Polar metabolites in the liver of 3-month-old male C57BL/6N mice

Livers from young adult male C57BL/6NCrl mice were snap-frozen and extracted with methanol–water. A targeted negative-mode LC-MS/MS panel measured a set of known polar metabolites. The liver makes bile acids, and in mice these are mostly conjugated to taurine.

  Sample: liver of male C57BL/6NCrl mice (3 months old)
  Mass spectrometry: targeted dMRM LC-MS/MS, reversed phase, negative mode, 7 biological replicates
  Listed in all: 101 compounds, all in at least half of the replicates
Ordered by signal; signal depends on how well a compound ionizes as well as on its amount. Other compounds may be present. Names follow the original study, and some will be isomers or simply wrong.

1. Malic acid
2. Glycerol 3-phosphate
3. Glutathione
4. Succinic acid
5. UDP-glucose or UDP-galactose
6. myo-Inositol
7. AMP or dGMP
8. UMP
9. Taurine
10. Glutathione disulfide
11. Taurocholic acid
12. NAD+
13. N-Acetylglutamic acid
14. Glutamic acid
15. UDP-N-acetylglucosamine
16. Uric acid
17. Aspartic acid
18. Sedoheptulose 7-phosphate
19. Citric acid or Isocitric acid
20. dGTP or ATP
21. 3-Hydroxybutyric acid
22. Lactic acid
23. IMP
24. Citramalic acid or 2-Hydroxyglutaric acid
25. dGDP or ADP
26. Phenylalanine
27. Xanthine
28. Phosphoenolpyruvic acid
29. 2-Phosphoglyceric acid
30. Uridine
31. CMP
32. Tryptophan
33. Coenzyme A
34. S-Adenosylhomocysteine
35. Phosphoethanolamine
36. 5'-Methylthioadenosine
37. Glutamine
38. Pantothenic acid
39. Xanthosine
40. UTP
41. Malonic acid
42. ITP
43. Hypoxanthine
44. Dihydroxyacetone phosphate
45. Mannose or Sorbose
46. Homocitric acid
47. NADH
48. N-Acetylglucosamine 6-phosphate or N-Acetylglucosamine 1-phosphate
49. 2-Aminoadipic acid
50. Carbamoylaspartic acid
51. Histidine
52. gamma-Glutamylcysteine
53. Tyrosine
54. Carnitine
55. IDP
56. Sphinganine
57. Methionine
58. NADP+
59. UDP
60. FAD
61. Allantoin
62. Adenylosuccinic acid
63. 3-Methylpyruvic acid
64. 4-Hydroxyglutamic acid
65. Salicylic acid
66. Fructose 1,6-bisphosphate
67. Serine
68. Quinolinic acid
69. Pyridoxal 5'-phosphate
70. Argininosuccinic acid
71. Arabinose or Xylose
72. Threonine
73. cAMP
74. Glyceric acid
75. Pyruvic acid
76. Adipic acid or Methylglutaric acid or 2,2-Dimethylsuccinic acid
77. Adenine
78. Citrulline
79. Thiamine
80. Vanillic acid
81. GTP
82. CDP
83. GDP
84. Chorismic acid
85. Riboflavin
86. Maleic acid
87. dCMP
88. dAMP
89. Asparagine
90. 2-Oxovaleric acid
91. Kynurenine
92. Cystathionine
93. Glucoheptonic acid
94. Maltose or Cellobiose or Melibiose
95. Leucine or Isoleucine
96. NADPH
97. 3-Hydroxyanthranilic acid
98. Proline
99. trans-4-Hydroxyproline
100. Nicotinic acid mononucleotide
101. 4-Guanidinobutanoic acid

Taurocholic acid, the main mouse bile acid, ranks high, together with glycerol 3-phosphate, glutathione, UDP-glucose and myo-inositol, which fits hepatic lipid, glycogen and detoxification metabolism. N-acetylglutamic acid, the activator of the first step of the urea cycle, is also prominent. Ranks between compounds are approximate because each ionizes differently.